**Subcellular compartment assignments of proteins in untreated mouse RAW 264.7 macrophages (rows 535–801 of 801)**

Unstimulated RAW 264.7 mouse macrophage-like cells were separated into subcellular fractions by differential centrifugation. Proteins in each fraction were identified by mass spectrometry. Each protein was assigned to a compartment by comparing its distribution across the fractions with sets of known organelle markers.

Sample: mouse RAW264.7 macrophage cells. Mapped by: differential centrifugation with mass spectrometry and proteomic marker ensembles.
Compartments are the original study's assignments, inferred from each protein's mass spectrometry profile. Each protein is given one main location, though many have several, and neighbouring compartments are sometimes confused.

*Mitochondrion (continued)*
- Timm29
- Timm44
- Timm50
- Tmem11
- Tomm22
- Tomm40
- Trap1
- Tsfm
- Tufm
- Txnrd2
- Uqcrc1
- Uqcrc2
- Uqcrfs1
- Vdac1
- Vdac2
- Vdac3
- Yme1l1

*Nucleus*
- Acin1
- Actl6a
- Alyref
- Aqr
- Bcas2
- Bclaf1
- Bms1
- Bop1
- Bysl
- Cdc5l
- Cebpb
- Celf2
- Chd4
- Cherp  annotated in UniProt as cytoplasm and perinuclear region
- Chtop
- Cmas
- Cpsf1
- Cstf1
- Cstf2
- Cul4a
- Cux1
- Cyp51a1  annotated in UniProt as endoplasmic reticulum and microsome membrane
- Dcaf13
- Ddx17
- Ddx18
- Ddx24
- Ddx27
- Ddx39a
- Ddx39b
- Ddx42
- Ddx47
- Ddx51
- Ddx56
- Dhx15
- Dhx9
- Dkc1
- Dnajb6
- Ebna1bp2
- Eftud2
- Eif4a3
- Eif6
- Elavl1
- Emd
- Emg1
- Exosc10
- Exosc3
- Fbl
- Fbll1
- Frg1
- Ftsj3
- Gatad2b
- Gnl3
- Gnl3l
- Grwd1
- Gtpbp4
- H1-1
- H1-2
- H2ac20
- H2az1
- H2bc9
- H3c2
- H4c1
- Hnrnpa0
- Hnrnpa3
- Hnrnpab
- Hnrnpd
- Hnrnph2
- Hnrnpl
- Hnrnpm
- Hnrnpr
- Hnrnpu
- Hnrnpul1
- Hp1bp3
- Hpf1
- Ilf2
- Ilf3
- Imp3
- Imp4
- Kat7
- Khdrbs1
- Lbr
- Lmna
- Lmnb1
- Lmnb2
- Lsm3
- Lsm8
- Luc7l
- Lyar
- Macroh2a1
- Mak16
- Matr3
- Mcm3
- Mre11
- Mrto4
- Mtdh
- Mtrex
- Mybbp1a
- Naa40
- Nat10
- Ncapd2
- Ncbp1
- Ngdn
- Nifk
- Noc3l
- Noc4l
- Nol10
- Nol11
- Nol6
- Nono
- Nop14
- Nop2
- Nop56
- Nop58
- Nop9
- Nos2  annotated in UniProt as cytoplasm and cytosol
- Nup133
- Nup155
- Nup210
- Nup35
- Nup43
- Nup62
- Nup93
- Nxf1
- Pabpn1
- Pak1ip1
- Parp1
- Pcyox1  annotated in UniProt as lysosome
- Pdcd11
- Pes1
- Phf5a
- Plrg1
- Pnn
- Polr2a
- Polr2e
- Ppan
- Ppp1ca
- Prp4k
- Prpf19
- Prpf3
- Prpf31
- Prpf38a
- Prpf4
- Prpf40a
- Prpf6
- Prpf8
- Pspc1
- Ptbp3
- Ptgs2
- Puf60
- Pum3
- Pwp2
- Rad21
- Rae1
- Raly
- Ranbp2
- Rangap1
- Rbm14
- Rbm15
- Rbm19
- Rbm28
- Rbm39
- Rbpj
- Rcc1
- Rcc2
- Rcl1
- Rfc3
- Rfc4
- Rnf40
- Rnps1
- Rpf2
- Rps28
- Rrp12
- Rrp15
- Rrp7a
- Rrs1
- Rsl1d1
- Ruvbl1
- Ruvbl2
- Sart1
- Sdad1
- Sf3a1
- Sf3a3
- Sf3b1
- Sf3b2
- Sf3b3
- Sf3b4
- Sfpq
- Slfn5
- Sltm
- Smarca5
- Smarcb1
- Smarcc2
- Smarcd2
- Smc1a
- Smc3
- Smc4
- Smchd1
- Smu1
- Snrnp200
- Snrnp40
- Snrpa1
- Snrpb
- Snrpd3
- Snrpe
- Snw1
- Snx1  annotated in UniProt as endosome membrane and Golgi
- Srrm1
- Srrm2
- Srsf1
- Srsf10
- Srsf11
- Srsf6
- Srsf9
- Sumo1
- Sumo2
- Sun2
- Supt16h
- Supv3l1
- Syne3
- Tardbp
- Tbl3
- Tcerg1
- Tcof1
- Tex10
- Thoc1
- Thoc6
- Tmpo
- Top1
- Top2a
- Top2b
- Tor1aip1
- Tra2a
- Tra2b
- Trim28
- U2af2
- Usp39
- Utp14a
- Utp15
- Utp18
- Utp3
- Vps26a  annotated in UniProt as cytoplasm and endosome membrane
- Vrk1
- Vrk2
- Wdr18
- Wdr3
- Wdr36
- Wdr75
- Xab2
- Xrn2
- Zeb2